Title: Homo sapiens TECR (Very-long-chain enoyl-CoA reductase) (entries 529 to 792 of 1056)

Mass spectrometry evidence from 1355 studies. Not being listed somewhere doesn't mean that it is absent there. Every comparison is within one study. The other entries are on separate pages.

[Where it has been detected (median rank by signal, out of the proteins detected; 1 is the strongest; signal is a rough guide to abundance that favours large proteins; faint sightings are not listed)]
  cytotrophoblast progenitor cells	#1100 of 2900 (1 study)
  mature monocyte-derived dendritic cells (Homo sapiens with human herpesvirus 2)	#1300 of 3800 (1 study)
  monocytes (Homo sapiens with Zika virus)	#1100 of 2800 (1 study)
  A549-ACE2 cells (Homo sapiens with Severe acute respiratory syndrome coronavirus 2)	#1600 of 5700 (3 studies, 890 to 2600)
  sputum	#1000 of 2200 (2 studies, 580 to 1400)
  testis	#1300 of 3900 (2 studies, 1200 to 1400)
  H226 cells	#1200 of 3100 (1 study)
  trophoblast stem cells	#1500 of 5200 (2 studies, 1200 to 1900)
  MRC-5 cells (Homo sapiens with Simian adenovirus Y25 with Severe acute respiratory syndrome coronavirus 2)	#1600 of 5900 (1 study)
  NUGC cells	#1000 of 2200 (1 study)
  ES-2 cells	#1500 of 4800 (1 study)
  gingival crevicular fluid (Homo sapiens with microbial community)	#1100 of 2500 (1 study)
  SGBS preadipocytes	#1100 of 2600 (1 study)
  nasal mucosa	#1400 of 4000 (1 study)
  CD8+ T cell clones	#1200 of 2800 (1 study)
  intermediate monocytes	#1400 of 4100 (1 study)
  CD8+ T cells	#1100 of 2600 (3 studies, 890 to 1200)
  chronic lymphocytic leukemia cells	#1300 of 3800 (3 studies, 690 to 1600)
  brainstem organoids	#1200 of 3000 (1 study)
  RKO cells	#1600 of 5600 (8 studies, middle half 1300 to 2600)
  CFPAC-1 cells	#1000 of 2200 (2 studies, 810 to 1200)
  NCH82 cells	#1100 of 2600 (1 study)
  SUIT-2 cells	#1100 of 2500 (1 study)
  KCNR cells	#2000 of 8700 (1 study)
  Capan-2 cells	#1100 of 2400 (3 studies, 690 to 1500)
  kidney	#1200 of 3200 (5 studies, 500 to 1600)
  MAST109 cells	#2000 of 8700 (1 study)
  MUTZ-3 cells	#1400 of 4200 (1 study)
  Ewing sarcoma xenograft tumors (Homo sapiens with Mus musculus)	#1600 of 5600 (1 study)
  astrocytes	#1400 of 4000 (3 studies, 550 to 1400)
  stem cell-derived cardiomyocyte aggregates	#1400 of 4000 (1 study)
  monocyte-derived mature dendritic cells	#1400 of 3900 (1 study)
  SUP-T1 cells	#1200 of 3100 (1 study)
  medulloblastoma	#1900 of 7700 (2 studies, 1800 to 2000)
  Huh7 cells (Homo sapiens with Poliovirus)	#940 of 1800 (1 study)
  NCI-H1650 cells	#1300 of 3300 (1 study)
  monocyte-derived mature dendritic cells (Homo sapiens with Human alphaherpesvirus 1)	#1400 of 3900 (1 study)
  OVCAR-8 cells	#1800 of 6300 (2 studies, 1400 to 2100)
  AGS cells	#1600 of 5300 (3 studies, 1100 to 1600)
  SW1710 cells	#1100 of 2500 (1 study)
  high-grade glioma	#1500 of 4600 (1 study)
  cardiac endothelial cells	#2000 of 8400 (1 study)
  Huh7 cells (Homo sapiens with Zika virus)	#950 of 1800 (1 study)
  endothelial cells	#1500 of 4300 (1 study)
  vertebra bone marrow	#1700 of 5400 (1 study)
  HEL cells	#1700 of 5500 (1 study)
  type 1 skeletal muscle fibers	#980 of 1900 (1 study)
  neutrophils	#1300 of 3200 (3 studies, 1100 to 1700)
  LNCaP-abl cells	#980 of 1900 (1 study)
  thymus	#1300 of 3100 (1 study)
  ovarian carcinoma	#1500 of 4400 (1 study)
  sonicate fluid	#1200 of 2700 (1 study)
  cholangiocytes	#2000 of 7500 (1 study)
  hepatic progenitor cells	#1300 of 3400 (1 study)
  SK-N-SH cells	#1300 of 3300 (1 study)
  Mast97 cells	#2100 of 8700 (1 study)
  C1R cells	#1100 of 2200 (1 study)
  lung endothelial cells	#2100 of 8500 (1 study)
  medulloblastoma tumor	#2100 of 8300 (1 study)
  breast cell lines	#1100 of 2300 (1 study)
  pancreatic tumor	#1700 of 5100 (4 studies, 1000 to 1800)
  SUM159PT cells	#1700 of 5600 (4 studies, 600 to 2700)
  U2OS cells	#1600 of 5000 (19 studies, middle half 1100 to 2100)
  JeKo-1 cells	#1700 of 5500 (1 study)
  AsPC-1 cells	#1500 of 4000 (3 studies, 1200 to 2700)
  MelJuSo cells	#1700 of 5000 (2 studies, 560 to 2800)
  monocyte-derived mature dendritic cells (Homo sapiens with Human alphaherpesvirus 2)	#1500 of 3900 (1 study)
  AC16 cells (Homo sapiens with Severe acute respiratory syndrome coronavirus 2)	#1600 of 4400 (1 study)
  SeAx cells	#1400 of 3500 (1 study)
  EA.hy926 cells	#2100 of 7900 (2 studies, 1900 to 2300)
  right atrium	#1700 of 5200 (2 studies, 1600 to 1900)
  HFFF-TERT fibroblasts (Homo sapiens with human cytomegalovirus)	#2000 of 7300 (1 study)
  UM-UC-3 cells	#1500 of 4100 (2 studies, 890 to 2200)
  HFFF2 cells (Homo sapiens with Human betaherpesvirus 5)	#2000 of 6800 (1 study)
  temporal lobe	#1500 of 3800 (1 study)
  intervertebral disc	#900 of 1400 (1 study)
  iris	#1300 of 2800 (1 study)
  cerebral cortex	#1800 of 5500 (4 studies, 1100 to 1800)
  frontal lobe	#1300 of 3000 (1 study)
  HPAC cells	#1600 of 4300 (2 studies, 1100 to 2000)
  honeycomb cyst airway	#1400 of 3500 (1 study)
  temporal cortex	#1700 of 4800 (2 studies, 1500 to 1800)
  synovial membrane	#2000 of 7000 (1 study)
  cancer-associated fibroblasts	#2000 of 6700 (2 studies, 1800 to 2200)
  HPDE cells	#1200 of 2500 (1 study)
  H1688 cells	#1100 of 2200 (1 study)
  SK-N-SH cells (Homo sapiens with West Nile virus)	#1400 of 3200 (1 study)
  SW1463 cells	#2300 of 8600 (1 study)
  A549 cells (Homo sapiens with Simian adenovirus Y25 with Severe acute respiratory syndrome coronavirus 2)	#2000 of 6400 (1 study)
  Caki-1 cells	#1400 of 3400 (1 study)
  fibroblasts (Homo sapiens with Murine respirovirus)	#2100 of 7300 (1 study)
  mesangial cells	#2100 of 6800 (1 study)
  ECRF24 cells	#1400 of 3300 (1 study)
  SK-N-SH cells (Homo sapiens with Japanese encephalitis virus)	#1400 of 3200 (1 study)
  MOLT-4 cells	#1900 of 5600 (2 studies, 1500 to 2200)
  brain microvascular endothelial cells	#1800 of 4900 (5 studies, 1300 to 2300)
  skin-derived mast cells	#1600 of 4100 (1 study)
  hTERT RPE-1 cells	#2100 of 7100 (3 studies, 1500 to 2200)
  peripheral blood mononuclear cells	#2000 of 5900 (5 studies, 1100 to 2000)
  RPTEC/TERT1 cells	#1600 of 4000 (1 study)
  prefrontal cortex	#2300 of 8500 (1 study)
  Tig120 fibroblasts	#1500 of 3500 (1 study)
  HK-2 cells (Homo sapiens with Severe acute respiratory syndrome coronavirus 2)	#1700 of 4300 (1 study)
  CD3+ T cells	#1400 of 3100 (1 study)
  BT-474 cells	#2000 of 6100 (3 studies, 770 to 3100)
  SCC13 cells	#1700 of 4400 (1 study)
  articular chondrocytes	#2200 of 7200 (1 study)
  CD34+ hematopoietic stem/progenitor cells	#2100 of 7000 (1 study)
  MKN cells	#1200 of 2200 (1 study)
  MEL202 R625G-DEG cells	#2300 of 7900 (1 study)
  umbilical vein endothelial cells	#1900 of 5600 (4 studies, 800 to 2700)
  left ventricle	#1900 of 5600 (4 studies, 1300 to 2500)
  cardiac organoids	#1900 of 5200 (2 studies, 1200 to 2500)
  LOUCY cells	#1600 of 3600 (1 study)
  white matter	#1500 of 3600 (3 studies, 1400 to 1900)
  pancreatic neuroendocrine neoplasm	#2200 of 7000 (1 study)
  cerebellar cortex	#1000 of 1500 (1 study)
  heart left ventricle	#2100 of 6800 (2 studies, 2000 to 2300)
  olfactory neuroepithelial cells	#1400 of 2900 (1 study)
  Huh1 cells	#2000 of 5900 (2 studies, 1700 to 2300)
  VL-17A cells	#2000 of 6100 (1 study)
  A549-hACE2 cells	#2100 of 6700 (1 study)
  NCI-H1568 cells	#2200 of 7200 (1 study)
  myocardium	#2000 of 6000 (1 study)
  thyroid gland	#1700 of 4100 (2 studies, 1400 to 2000)
  epidermis of skin equivalent	#1600 of 3700 (1 study)
  endothelial colony forming cells	#2400 of 8300 (1 study)
  trigeminal ganglion	#1300 of 2300 (1 study)
  soleus muscle	#1800 of 4700 (2 studies, 1300 to 2300)
  mature monocyte-derived dendritic cells	#1600 of 3800 (1 study)
  neural stem cell spheroids	#1400 of 2600 (1 study)
  urinary bladder	#1800 of 4600 (1 study)
  colorectal adenoma	#1900 of 5200 (2 studies, 1600 to 2300)
  metastatic pancreatic ductal adenocarcinoma tumor	#2300 of 7000 (1 study)
  lymphoma cell lines	#2600 of 9100 (1 study)
  ALL-SIL cells	#1600 of 3300 (1 study)
  HFF cells infected with parasites (Toxoplasma gondii with Homo sapiens)	#1700 of 4000 (1 study)
  UPMM3 cells	#1500 of 3200 (1 study)
  urothelial tumor cells	#1700 of 3700 (1 study)
  lung tumor	#1900 of 4700 (5 studies, 810 to 2600)
  pelvis bone marrow	#2000 of 5500 (1 study)
  small airway	#1400 of 2600 (1 study)
  Expi293F cells	#1600 of 3400 (1 study)
  LN-18 cells	#1300 of 2300 (1 study)
  hepatocyte-like cells	#1600 of 3300 (1 study)
  DKFZ-BT40 cells	#2100 of 5600 (1 study)
  internal thoracic artery endothelial cells	#1500 of 3000 (1 study)
  umbilical cord blood	#1300 of 2200 (1 study)
  kidney tubular epithelial cells	#2700 of 9200 (1 study)
  left atrium	#2000 of 5300 (1 study)
  dermis	#1400 of 2500 (2 studies, 990 to 1800)
  HPB-ALL cells	#1600 of 3200 (1 study)
  A549-hACE2 cells (Homo sapiens with Severe acute respiratory syndrome coronavirus 2)	#2300 of 6700 (1 study)
  skull bone marrow	#1800 of 4300 (1 study)
  dermal microvascular endothelial cells	#2300 of 6700 (2 studies, 1600 to 2900)
  143B cells	#1900 of 4500 (1 study)
  pancreatic stroma	#1300 of 2000 (1 study)
  ACHN cells	#1600 of 3400 (1 study)
  NALM-6 cells	#2600 of 8100 (1 study)
  Hs 766T cells	#1500 of 2700 (1 study)
  TEX cells	#2300 of 6800 (1 study)
  cultured breast cell line	#2400 of 6900 (1 study)
  urothelial cells (Homo sapiens with BK polyomavirus)	#2500 of 7500 (1 study)
  adrenal medulla	#1400 of 2400 (1 study)
  mature monocyte-derived dendritic cells (Homo sapiens with human herpesvirus 1)	#1800 of 3800 (1 study)
  HFF-1 cells (Homo sapiens with Monkeypox virus)	#1600 of 3000 (1 study)
  SK-N-SH cells (Homo sapiens with Severe acute respiratory syndrome coronavirus 2)	#2000 of 4600 (1 study)
  SK-BR-3 cells	#2200 of 5600 (3 studies, 1500 to 2500)
  skull	#2100 of 5100 (1 study)
  A431/CCKBR cells	#1700 of 3500 (1 study)
  urothelial cells	#2600 of 7500 (1 study)
  monocytes	#1700 of 3400 (2 studies, 1100 to 2300)
  lymphoblastoid cells	#1800 of 3600 (2 studies, 1100 to 2400)
  H1944 cells	#1500 of 2700 (1 study)
  SQ20B cells	#1700 of 3200 (1 study)
  fibroblasts (Homo sapiens with human cytomegalovirus)	#2400 of 6600 (1 study)
  anus	#1500 of 2600 (1 study)
  frontal cortex	#1900 of 4100 (3 studies, 1200 to 4000)
  heart	#1900 of 4200 (3 studies, 1800 to 2900)
  HCT-15 cells	#2300 of 5900 (2 studies, 760 to 3800)
  platelets	#1800 of 3500 (4 studies, 1500 to 1800)
  IMR-32 cells	#1700 of 3200 (1 study)
  UPMD2 cells	#1700 of 3200 (1 study)
  urothelial tumoroids	#1900 of 3800 (1 study)
  Purkinje cells	#1800 of 3400 (1 study)
  H9 embryonic stem cells	#2000 of 4600 (1 study)
  vertebra	#2300 of 5700 (1 study)
  foreskin fibroblasts	#2200 of 5100 (2 studies, 1100 to 3200)
  naive pluripotent stem cells	#2000 of 4300 (1 study)
  stem cell-derived cerebral organoids	#2300 of 5600 (1 study)
  cortical plate	#1500 of 2600 (1 study)
  skeletal muscle myotubes	#1800 of 3400 (2 studies, 1700 to 2000)
  K029A cells	#2500 of 6600 (1 study)
  carotid atherosclerotic plaque	#2100 of 4400 (1 study)
  A1847 cells	#2100 of 4400 (1 study)
  parietal cortex	#1900 of 3700 (1 study)
  premotor cortex	#1900 of 3700 (1 study)
  BJ-5ta cells	#2500 of 6400 (1 study)
  blood	#1800 of 3400 (1 study)
  WPMY-1 cells	#1700 of 3100 (1 study)
  myoblasts	#1600 of 2700 (2 studies, 1300 to 1900)
  mitral valve	#1700 of 3000 (1 study)
  SW48 cells	#1800 of 3400 (1 study)
  SCC61 cells	#1800 of 3300 (1 study)
  embryoid bodies	#2700 of 7200 (1 study)
  KBM-7 cells	#2800 of 7500 (1 study)
  UPMM2 cells	#1800 of 3000 (1 study)
  CHLA-266 cells	#1700 of 2700 (1 study)
  MDA-MB-231-LM2 cells	#2400 of 5600 (1 study)
  coronary artery endothelial cells	#2000 of 3900 (2 studies, 1500 to 2600)
  BT12 cells	#1600 of 2400 (1 study)
  occipital cortex	#2000 of 3800 (1 study)
  Burkitt lymphoma tumor	#2300 of 4900 (1 study)
  dermal lymphatic endothelial cells	#2200 of 4600 (1 study)
  bronchoalveolar lavage fluid	#2200 of 4600 (1 study)
  teratoma	#1900 of 3400 (1 study)
  epithelium overlying fibroblastic foci	#1700 of 2500 (1 study)
  myoblasts (Homo sapiens with Zika virus)	#1900 of 3300 (1 study)
  spleen	#1900 of 3200 (1 study)
  temporal artery	#2200 of 4200 (1 study)
  HUVEC-CS cells	#2600 of 5900 (1 study)
  BeWo b30 cells	#2200 of 4000 (1 study)
  aortic valve	#2100 of 3800 (1 study)
  adipose-derived stem cells	#1900 of 3100 (1 study)
  paraganglioma	#2000 of 3500 (1 study)
  aortic smooth muscle cells	#2500 of 5300 (1 study)
  HFFF2 cells	#2800 of 6700 (1 study)
  OCI-Ly1 cells	#3100 of 7900 (1 study)
  femoral artery	#2100 of 3600 (1 study)
  iPSC-derived neuronal cells	#3100 of 7600 (1 study)
  colon submucosa/wall	#2000 of 3000 (1 study)
  bone marrow mesenchymal progenitor cells	#2100 of 3500 (1 study)
  HFFF-TERT fibroblasts (Homo sapiens with Human betaherpesvirus 5)	#3000 of 7000 (2 studies, 2300 to 3700)
  iPSC-derived midbrain progenitor cells	#2900 of 6700 (1 study)
  bone marrow stromal stem cells	#2200 of 3700 (1 study)
  colon cancer cells	#2800 of 6100 (1 study)
  medulla oblongata	#1900 of 2900 (1 study)
  HFFF-TERT fibroblasts (Homo sapiens with Vaccinia virus)	#3000 of 6900 (2 studies, 2900 to 3100)
  HFFF-TERT fibroblasts	#3000 of 6900 (2 studies, 2900 to 3100)
  Flp-In 293 cells	#3200 of 7700 (1 study)
  kidney tubulointerstitium	#3100 of 6800 (1 study)
  fibroblasts (Homo sapiens with Human betaherpesvirus 5)	#3200 of 6900 (1 study)
  renal proximal tubular epithelial cells (Homo sapiens with BK polyomavirus)	#3300 of 7500 (1 study)
  renal proximal tubular epithelial cells	#3400 of 7500 (1 study)
  pleura	#3000 of 5500 (1 study)
  pancreatic cancer cell lines	#2400 of 3500 (1 study)
  occipital artery	#2700 of 4200 (1 study)
  luminal progenitor cells	#3400 of 5800 (1 study)
  dental pulp stem cells	#2900 of 4400 (1 study)
  RC-K8 cells	#4000 of 7800 (1 study)
  hippocampal graft (Homo sapiens with Mus musculus)	#4000 of 7600 (1 study)
  choroid plexus organoids	#3900 of 6300 (1 study)
  NCI-H929 cells	#4600 of 8500 (1 study)
  LM2 cells	#4500 of 7400 (1 study)
  JJN-3 cells	#4900 of 8400 (1 study)
  tumor	#4300 of 6200 (1 study)
  Flp-In T-REx 293 cells	#5100 of 8300 (1 study)

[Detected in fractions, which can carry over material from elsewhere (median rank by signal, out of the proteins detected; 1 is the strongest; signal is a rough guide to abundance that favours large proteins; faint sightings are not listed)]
  HEK293T cells, REEP5-positive ER membrane vesicles	#40 of 3700 (1 study)
  lung adenocarcinoma cell lines, membranes	#45 of 2200 (1 study)
  myeloma cell lines, cell surface	#36 of 850 (1 study)
  adipocytes, mitochondria	#67 of 2000 (1 study)
  RPMI 8226 cells, cell surface	#100 of 2900 (2 studies, 96 to 100)
  MIA PaCa-2 cells, cell surface	#68 of 1300 (1 study)
  myeloma plasma cells, cell surface	#84 of 2000 (1 study)